**Tmf1 – TATA element modulatory factor, Mus musculus**

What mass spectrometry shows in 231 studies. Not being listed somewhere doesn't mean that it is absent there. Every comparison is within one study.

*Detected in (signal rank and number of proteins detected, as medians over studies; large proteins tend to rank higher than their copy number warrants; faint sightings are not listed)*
- colon epithelium (Mus musculus with Citrobacter rodentium) [#420 of 6300 (1 study)]
- colon epithelial cells [#780 of 6800 (3 studies, 740 to 1100)]
- Th17 cells [#740 of 6000 (1 study)]
- B16 cells [#780 of 5600 (1 study)]
- MIN6 cells [#1000 of 8300 (1 study)]
- round spermatids [#910 of 6100 (2 studies, 620 to 1200)]
- B16-F10 cells [#1000 of 7400 (1 study)]
- intestinal epithelial cells [#1100 of 7300 (1 study)]
- MH22a cells [#1200 of 6300 (1 study)]
- astrocytes [#1400 of 6200 (1 study)]
- hepatocytes [#1600 of 6600 (3 studies, 1500 to 2900)]
- testis [#1600 of 5900 (7 studies, 840 to 4600)]
- cancer-associated fibroblasts [#1500 of 5500 (1 study)]
- Th2 cells [#2000 of 7200 (2 studies, 1200 to 2700)]
- fibroblasts [#2100 of 7900 (1 study)]
- subcutaneous adipose tissue [#2400 of 8700 (1 study)]
- visceral adipose tissue [#2400 of 8700 (1 study)]
- KP-1 cells [#1600 of 3600 (1 study)]
- large intestine [#2200 of 7300 (1 study)]
- mast cells [#2300 of 6600 (1 study)]
- bone marrow-derived macrophages [#2200 of 5600 (6 studies, 1400 to 5000)]
- lung fibroblasts [#2500 of 7100 (1 study)]
- muscle stem cells [#2500 of 6900 (1 study)]
- forebrain [#2700 of 7600 (1 study)]
- immortalized bone marrow-derived macrophages [#2100 of 4400 (1 study)]
- C2C12 myotubes [#2300 of 5300 (2 studies, 1300 to 3400)]
- spermatocytes [#2700 of 7000 (1 study)]
- KPK cells [#2000 of 3700 (1 study)]
- lung adenocarcinoma cells [#2500 of 5500 (1 study)]
- dorsal root ganglion [#3000 of 7900 (3 studies, 2200 to 3400)]
- B cells [#2800 of 7000 (2 studies, 1300 to 4300)]
- embryonic fibroblasts [#2800 of 6800 (12 studies, middle half 1700 to 3800)]
- hippocampus [#2800 of 6600 (4 studies, 2200 to 4200)]
- pancreatic islets [#3200 of 8400 (3 studies, 2200 to 4400)]
- spinal cord neural stem cells [#2500 of 5400 (1 study)]
- embryo head [#3000 of 7400 (1 study)]
- induced regulatory T cells [#2100 of 3800 (1 study)]
- cortical neurons [#2700 of 6200 (4 studies, 1600 to 4800)]
- brown adipose tissue [#2800 of 6300 (2 studies, 2700 to 2800)]
- microglia [#3000 of 7000 (5 studies, 2600 to 3300)]
- podocytes [#3100 of 7400 (1 study)]
- NIH-3T3 cells [#2900 of 6200 (2 studies, 2200 to 3500)]
- tenocytes [#2800 of 6200 (1 study)]
- kidney [#3000 of 6700 (5 studies, 2100 to 4800)]
- skin fibroblasts [#2700 of 5400 (1 study)]
- intestinal crypts [#2400 of 4100 (1 study)]
- lung tumor [#2800 of 5500 (1 study)]
- mIMCD3 cells [#2700 of 5400 (1 study)]
- small intestine [#2700 of 5200 (1 study)]
- activated CD4+ T cells [#2600 of 4600 (2 studies, 2200 to 2900)]
- cortical neurons (Mus musculus with West Nile virus) [#2600 of 4800 (1 study)]
- sublingual gland [#2400 of 3900 (1 study)]
- ML-1 cells [#3200 of 7000 (1 study)]
- intestine [#3400 of 7800 (2 studies, 2500 to 4300)]
- pericytes [#2800 of 5000 (1 study)]
- glomeruli [#3800 of 9700 (1 study)]
- liver [#3100 of 6400 (25 studies, middle half 2400 to 4100)]
- liver sinusoidal endothelial cells [#3200 of 6500 (1 study)]
- diaphragm [#3100 of 6100 (1 study)]
- nucleus pulposus [#2600 of 4300 (1 study)]
- E0771 cells [#3100 of 6000 (1 study)]
- ovary [#3600 of 7900 (1 study)]
- spinal cord macrophages [#3700 of 8400 (1 study)]
- mini-oocytes [#3100 of 6000 (1 study)]
- sperm [#2600 of 4200 (1 study)]
- hepatoma cells [#3800 of 8600 (1 study)]
- full-grown oocytes [#2700 of 4200 (1 study)]
- gonadal adipose tissue [#3400 of 6400 (1 study)]
- sciatic nerve [#3500 of 7100 (2 studies, 2700 to 4300)]
- cortical astrocytes [#3400 of 6500 (1 study)]
- Paneth cells (Mus musculus with Salmonella enterica) [#2800 of 4600 (1 study)]
- bEnd.3 cells [#3100 of 5300 (2 studies, 2700 to 3500)]
- C2C12 cells [#3600 of 7200 (1 study)]
- pancreas [#3700 of 7400 (2 studies)]
- heart [#3100 of 5400 (4 studies, 2800 to 4000)]
- kidney medullary cells [#2800 of 4200 (1 study)]
- gonadal white adipocytes [#3800 of 7600 (1 study)]
- pancreatic cancer cells [#3700 of 7100 (1 study)]
- NSC-34 cells [#3500 of 6300 (1 study)]
- activated B cells [#3900 of 7800 (2 studies, 3500 to 4200)]
- Hepa 1-6 cells [#3900 of 7800 (1 study)]
- epididymal white adipose tissue [#3000 of 4600 (2 studies, 2700 to 3300)]
- posterior presomitic mesoderm [#3800 of 7400 (1 study)]
- J774A.1 cells [#3400 of 5900 (1 study)]
- Paneth cells [#3000 of 4600 (1 study)]
- primary myoblasts [#2900 of 4100 (1 study)]
- brain [#3900 of 7500 (8 studies, middle half 3500 to 4200)]
- heart left ventricle [#3200 of 5100 (2 studies, 3000 to 3400)]
- spinal cord [#3700 of 6900 (1 study)]
- somites [#3900 of 7500 (1 study)]
- N9 microglia [#3600 of 6300 (1 study)]
- CD8+ T cells [#3700 of 6700 (9 studies, middle half 3000 to 4300)]
- embryonic stem cells [#3800 of 6800 (7 studies, 3200 to 4300)]
- spermatogonia [#3900 of 7300 (1 study)]
- iKras PDAC cells [#3300 of 5100 (1 study)]
- anterior presomitic mesoderm [#4000 of 7500 (1 study)]
- bone marrow inflammatory monocytes [#3800 of 6700 (1 study)]
- glomerulus [#3700 of 6300 (3 studies, 3400 to 3800)]
- CGR8 cells [#3600 of 6000 (1 study)]
- stomach [#4100 of 7700 (2 studies, 3300 to 5000)]
- subcutaneous white adipose tissue [#3700 of 6100 (1 study)]
- soleus muscle [#3300 of 4800 (1 study)]
- paw skin [#4000 of 6900 (2 studies, 3700 to 4300)]
- skeletal muscle [#3900 of 6500 (3 studies, 2500 to 5700)]
- lymph node T cells [#4000 of 7000 (1 study)]
- macrophages [#3600 of 5500 (2 studies, 3400 to 3700)]
- proximal colon [#3700 of 5900 (1 study)]
- activated splenocytes [#3400 of 5000 (1 study)]
- cytotoxic T cells [#4000 of 6700 (4 studies, 3400 to 4000)]
- blood progenitor cells [#4400 of 8300 (1 study)]
- femur [#3900 of 6200 (1 study)]
- lung [#4100 of 7000 (7 studies, 2000 to 5700)]
- bone marrow [#3900 of 6200 (1 study)]
- cerebral cortex [#4100 of 6800 (3 studies, 3400 to 4500)]
- kidney tubules [#3800 of 5600 (1 study)]
- CD4+ T cells [#4400 of 7200 (4 studies, 3200 to 5500)]
- distal colon [#4000 of 6000 (1 study)]
- thalamus [#4800 of 8800 (1 study)]
- BV-2 cells [#4700 of 8100 (1 study)]
- embryo [#4000 of 5700 (1 study)]
- T cells [#4500 of 7400 (1 study)]
- γδT17 cells [#4200 of 6100 (1 study)]
- colon [#5100 of 8800 (3 studies, 3700 to 5400)]
- MutuDC cells [#4300 of 6400 (1 study)]
- retina [#4700 of 7500 (2 studies, 4600 to 4800)]
- cultured microglia [#4600 of 7000 (1 study)]
- striatum [#4900 of 7800 (3 studies, 4400 to 5300)]
- primary neurons [#5300 of 9200 (1 study)]
- thymus [#5000 of 7900 (2 studies, 4800 to 5200)]
- IMG microglial cells [#5200 of 7700 (2 studies, 4700 to 5700)]
- spleen [#5200 of 7500 (5 studies, 3300 to 6000)]

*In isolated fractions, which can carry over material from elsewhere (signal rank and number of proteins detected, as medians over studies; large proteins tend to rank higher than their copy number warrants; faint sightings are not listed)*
- heart left ventricle, soluble fraction [#1300 of 5500 (1 study)]
- small intestinal epithelial cells, membranes [#1900 of 6400 (1 study)]
- bone marrow, membranes [#2600 of 8900 (1 study)]

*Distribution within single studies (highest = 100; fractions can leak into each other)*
- microglia 100, BV-2 cells 42, cultured microglia 29
- large intestine 100, kidney 85, skeletal muscle 75, liver 72, down to lung 33
- dorsal root ganglion 100, paw skin 60, sciatic nerve 44, dorsal spinal cord 25

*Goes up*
- anti-IgM + anti-CD40 + IL-4 (40 h) vs naive [B cells purified from lymph nodes of adult C57BL/6 mice]: 1.7× (n=3)
- anti-IgM + IL-4 (40 h) vs naive [B cells purified from lymph nodes of adult C57BL/6 mice]: 1.8× (n=3)
- Compound 27 Elovl1 inhibitor (5 days) vs vehicle [cytoplasmic fraction of bone marrow cells from INR leukemic mice co-cultured with bone marrow endothelial cells]: 1.8× (n=3)
- wild-type C. rodentium-attached cells (6 dpi) vs uninfected [EpCAM+ colonic epithelial cells sorted from distal colon of C57BL/6 mice]: 1.3× (n=3)
- 50 nM rapamycin (40 h) vs DMSO in Elp3 knockout cells [mouse EPP2 pancreatic cancer cells with doxycycline-induced Cas9]: 1.5× (n=5)
- medium from Atg7 knockout adipocytes vs medium from wild type adipocytes, both on high-fat diet [medium conditioned for 24 h by gonadal white adipose tissue adipocytes from high-fat-diet-fed mice]: 2.1× (n=4)
- LPS (12 h) vs untreated [immortalised bone marrow-derived macrophages (iBMDM) from mice, control sgRNA]: quantified only in WT LPS 12 h (n=4)
- wild-type Citrobacter rodentium infection vs uninfected [intestinal epithelial cells isolated from the colon of mice]: 1.7× (n=2)
- sepsis-associated acute kidney injury vs sepsis without kidney injury, both 24 h after LPS [kidney of adult male C57BL/6 mice]: 4× (n=6)
- hepatocyte-specific HyD-LIR-Venus expression (Alb-Cre) vs HyD-LIR flox/flox control without Cre [livers of 5-week-old HyD-LIR flox/flox mice]: 3.4×
- hepatocyte-specific Atg7 knockout vs control [cytoplasmic fraction of livers from 3-month-old C57BL/6 mice]: 6.6×
- IL-4 vs untreated [cultured primary mouse mast cells]: 1.5× (n=4)
- IgE and IL-4 vs untreated [cultured primary mouse mast cells]: 1.5× (n=4)
- beta-cell Vps41 knockout vs floxed control [pancreatic islets of female mice]: 1.5× (n=3)

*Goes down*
- LPS plus dexamethasone vs LPS alone (24 h) [bone marrow-derived macrophages differentiated in vitro with M-CSF from C57BL/6J mice]: 1.5× (n=4)
- day 3 vs day 0 of reprogramming, wild-type [mouse embryonic fibroblasts and early iPSC colonies during reprogramming with Yamanaka factors]: 2× (n=3)
- day 3 vs day 0 of reprogramming, CYLD-deficient [mouse embryonic fibroblasts and early iPSC colonies during reprogramming with Yamanaka factors]: 2.1× (n=3)
- 48 h of epiblast-like cell induction vs untreated [mouse embryonic stem cells (E14TG2a) differentiated towards epiblast-like cells]: 1.8× (n=4)
- 2iL to serum/LIF for 3 days vs 2iL [mouse E14Tg2a embryonic stem cells]: 1.7× (n=3)
- 2iL to serum/LIF for 7 days vs 2iL [mouse E14Tg2a embryonic stem cells]: quantified only in 2iL ground state (n=3)
- 24 h 2D culture of primary hepatocytes vs whole liver [primary hepatocytes isolated from liver of adult male C57BL/6NTac mice and 2D-cultured vs liver of adult male C57BL/6NTac mice]: 3.6× (n=8)

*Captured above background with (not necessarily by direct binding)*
- Advillin-Cre TurboID vs Cre-negative control, both given biotin water [streptavidin pull-downs from L3-L5 dorsal root ganglia of adult mice fed biotin water]: quantified only in TurboID neurons (n=8)
- GR ChIP vs IgG ChIP, high-fat diet [anti-GR chromatin pull-downs from liver of mice on a high-fat diet vs anti-IgG chromatin pull-downs from liver of mice on a high-fat diet]: quantified only in HF GR (n=3)
- gamma1-COP-ultraID pull-down vs Ago2-ultraID pull-down, mock-treated [streptavidin pull-downs from mouse P19 cells expressing gamma1-COP-ultraID vs streptavidin pull-downs from mouse P19 cells expressing ultraID-Ago2]: quantified only in gamma1-COP mock (n=3)
- gamma2-COP-ultraID pull-down vs Ago2-ultraID pull-down, mock-treated [streptavidin pull-downs from mouse P19 cells expressing gamma2-COP-ultraID vs streptavidin pull-downs from mouse P19 cells expressing ultraID-Ago2]: quantified only in gamma2-COP mock (n=3)

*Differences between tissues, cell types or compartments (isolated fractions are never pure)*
- dorsal spinal cord vs dorsal root ganglia [Mus musculus]: 4× lower (n=6)
- kidney vs brain [Mus musculus]: 1.4× higher (n=2)
- liver vs brain [Mus musculus]: 1.3× higher (n=2)

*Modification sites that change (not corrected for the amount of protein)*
- S112 phosphorylation (B9EKI3): insulin (100 nM, 10 min) vs no insulin, in control cells [mouse 3T3-L1 adipocytes differentiated in culture]: 2.9× higher (n=6)
- S112 phosphorylation (B9EKI3): insulin (100 nM, 10 min) vs no insulin, in dexamethasone-treated cells [mouse 3T3-L1 adipocytes differentiated in culture]: 6.6× higher (n=4)
- S112 phosphorylation (B9EKI3): insulin (100 nM, 10 min) vs no insulin, in MPQ-treated cells [mouse 3T3-L1 adipocytes differentiated in culture]: 4.1× higher (n=4)
- S112 phosphorylation (B9EKI3): insulin (100 nM, 10 min) vs no insulin, in antimycin A-treated cells [mouse 3T3-L1 adipocytes differentiated in culture]: 2.5× higher (n=4)
- S112 phosphorylation (B9EKI3): chronic insulin vs untreated, both insulin-stimulated [mouse 3T3-L1 adipocytes differentiated in culture]: 1.5× lower (n=4)
- S138 phosphorylation (B9EKI3): pilocarpine-induced status epilepticus vs mock treatment, both 24 h after, diazepam given to both [hippocampus of adult male C57BL/6N mice]: 1.3× higher (n=4)
- S315 phosphorylation (B9EKI3): chronic insulin vs untreated, both insulin-stimulated [mouse 3T3-L1 adipocytes differentiated in culture]: 3.8× higher (n=4)
- S326 phosphorylation (B9EKI3): JAK2 V617F vs wild-type JAK2, both untreated [mouse Ba/F3 pro-B cells expressing JAK2]: quantified only in V617F untreated (n=4)
- S329 phosphorylation (B9EKI3): antimycin A vs untreated, both insulin-stimulated [mouse 3T3-L1 adipocytes differentiated in culture]: 4.3× higher (n=4)
- S329 phosphorylation (B9EKI3): JAK2 V617F vs wild-type JAK2, both untreated [mouse Ba/F3 pro-B cells expressing JAK2]: quantified only in V617F untreated (n=4)
- S334 phosphorylation (B9EKI3): chronic insulin vs untreated, both insulin-stimulated [mouse 3T3-L1 adipocytes differentiated in culture]: 1.9× higher (n=4)
- S334 phosphorylation (B9EKI3): 72 h of epiblast-like cell induction vs untreated [mouse embryonic stem cells (E14TG2a) differentiated towards epiblast-like cells]: 1.9× lower (n=4)
- S340 phosphorylation (B9EKI3): chronic insulin vs untreated, both insulin-stimulated [mouse 3T3-L1 adipocytes differentiated in culture]: 2.1× higher (n=4)
- S340 phosphorylation (B9EKI3): TNF vs untreated, both insulin-stimulated [mouse 3T3-L1 adipocytes differentiated in culture]: 1.6× higher (n=4)
- S340 phosphorylation (B9EKI3): human ULK1 re-expression vs vector control, both starved in HBSS [ULK1/ULK2 double knockout mouse embryonic fibroblasts]: 1.8× lower (n=5)
- S340 phosphorylation (B9EKI3): 24 h of epiblast-like cell induction vs untreated [mouse embryonic stem cells (E14TG2a) differentiated towards epiblast-like cells]: 3.2× lower (n=4)
- S340 phosphorylation (B9EKI3): 72 h of epiblast-like cell induction vs untreated [mouse embryonic stem cells (E14TG2a) differentiated towards epiblast-like cells]: 2× lower (n=4)
- S340 phosphorylation (B9EKI3): 450 mOsm/l medium vs 350 mOsm/l control, both at 37 °C [quiescent primary lung fibroblasts from mice, grown to confluence in culture]: 1.3× lower (n=2)
- S340 phosphorylation (B9EKI3): 32 °C vs 37 °C, both in 350 mOsm/l medium [quiescent primary lung fibroblasts from mice, grown to confluence in culture]: 1.4× higher (n=2)
- S340 phosphorylation (B9EKI3): low dose SKF vs vehicle [striatum of mice]: quantified only in vehicle (n=4)
- S357 phosphorylation (B9EKI3): BCNU and auranofin (2 h) vs untreated, both stimulated with insulin [3T3-L1 adipocytes differentiated in culture from fibroblasts]: 2.8× higher (n=4)
- S411 phosphorylation (B9EKI3): JAK2 V617F vs wild-type JAK2, both untreated [mouse Ba/F3 pro-B cells expressing JAK2]: quantified only in V617F untreated (n=4)
- S540 phosphorylation (B9EKI3): HBSS starvation (1 h) vs fed DMEM, in ULK1-re-expressing cells [ULK1/ULK2 double knockout mouse embryonic fibroblasts]: 1.6× higher (n=5)
- S540 phosphorylation (B9EKI3): human ULK1 re-expression vs vector control, both starved in HBSS [ULK1/ULK2 double knockout mouse embryonic fibroblasts]: 13× higher (n=5)
- S926 phosphorylation (B9EKI3): chronic insulin vs untreated, both insulin-stimulated [mouse 3T3-L1 adipocytes differentiated in culture]: 2.4× higher (n=4)
- S926 phosphorylation (B9EKI3): TNF vs untreated, both insulin-stimulated [mouse 3T3-L1 adipocytes differentiated in culture]: 1.5× higher (n=4)
- S926 phosphorylation (B9EKI3): human ULK1 re-expression vs vector control, both starved in HBSS [ULK1/ULK2 double knockout mouse embryonic fibroblasts]: 3.1× lower (n=5)
- T360 phosphorylation (B9EKI3): insulin (100 nM, 10 min) vs no insulin, in control cells [mouse 3T3-L1 adipocytes differentiated in culture]: 8.9× higher (n=6)
- T360 phosphorylation (B9EKI3): TNF vs untreated, both unstimulated [mouse 3T3-L1 adipocytes differentiated in culture]: 4.7× higher (n=4)
- T927 phosphorylation (B9EKI3): chronic insulin vs untreated, both insulin-stimulated [mouse 3T3-L1 adipocytes differentiated in culture]: 2.3× higher (n=4)
- T927 phosphorylation (B9EKI3): TNF vs untreated, both insulin-stimulated [mouse 3T3-L1 adipocytes differentiated in culture]: 1.5× higher (n=4)
- T927 phosphorylation (B9EKI3): human ULK1 re-expression vs vector control, both starved in HBSS [ULK1/ULK2 double knockout mouse embryonic fibroblasts]: 3.2× lower (n=5)